# Salmo salar 14-3-3 protein epsilon-like isoform X1 (LOC106580784)

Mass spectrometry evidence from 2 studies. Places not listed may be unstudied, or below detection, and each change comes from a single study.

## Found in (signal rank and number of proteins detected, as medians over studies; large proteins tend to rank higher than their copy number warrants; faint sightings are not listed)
• cerebellum | rank 16 of 9300 (1 study)
• telencephalon | rank 17 of 9700 (1 study)
• optic tectum | rank 17 of 9400 (1 study)
• pituitary gland | rank 18 of 9400 (1 study)
• medulla oblongata | rank 27 of 9100 (1 study)
• skin mucus | rank 240 of 860 (1 study)